## Coatomer subunit delta (ARCN1) in Macaca fascicularis

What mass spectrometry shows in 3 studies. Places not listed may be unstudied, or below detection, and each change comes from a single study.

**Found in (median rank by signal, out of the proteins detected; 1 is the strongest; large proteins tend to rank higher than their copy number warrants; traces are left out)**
• liver; rank 800 of 4300 (1 study)
• spinal cord; rank 1600 of 5200 (1 study)
• cerebral cortex; rank 1600 of 5300 (1 study)

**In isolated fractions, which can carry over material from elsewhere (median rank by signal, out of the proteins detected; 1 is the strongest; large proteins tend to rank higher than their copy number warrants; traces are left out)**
• cerebral cortex, synaptosomes; rank 1500 of 7900 (1 study)